== At4g00585 – Transmembrane protein in Arabidopsis thaliana ==

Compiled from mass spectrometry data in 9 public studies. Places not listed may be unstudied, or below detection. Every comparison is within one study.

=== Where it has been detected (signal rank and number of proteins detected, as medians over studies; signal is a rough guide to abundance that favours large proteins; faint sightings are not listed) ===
* dry seed: rank 740 of 2800 (1 study)
* mature pollen: rank 1200 of 3700 (1 study)
* whole plant: rank 3300 of 7300 (2 studies, 1100 to 5600)
* seed: rank 4800 of 7800 (1 study)

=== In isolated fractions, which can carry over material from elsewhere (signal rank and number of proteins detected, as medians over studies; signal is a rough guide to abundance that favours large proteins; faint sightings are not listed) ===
* root, plasma membrane: rank 470 of 4800 (1 study)

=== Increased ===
* 6-day-old Arabidopsis thaliana Col-0 seedlings | lincomycin vs untreated, in Col-0 | 8.9× (n=3)
* 6-day-old Arabidopsis thaliana gun1-102 mutant seedlings | lincomycin vs untreated, in gun1-102 mutant | 16× (n=3)
* Arabidopsis thaliana plants | nitrogen starvation vs control with nitrogen, in atg7 knockout | 2.5× (n=4)
* Arabidopsis thaliana plants | carbon starvation vs control with carbon, in atg8 nine-gene mutant | 8× (n=4)
* Arabidopsis thaliana plants | nitrogen starvation vs control with nitrogen, in atg8 nine-gene mutant | 2.1× (n=4)

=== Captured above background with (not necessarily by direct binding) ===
* mRACE affinity purifications from seedlings of Arabidopsis thaliana | mRACE pull-down of MTF-labelled mitochondria vs wild-type negative control, seedlings | 3× (n=4)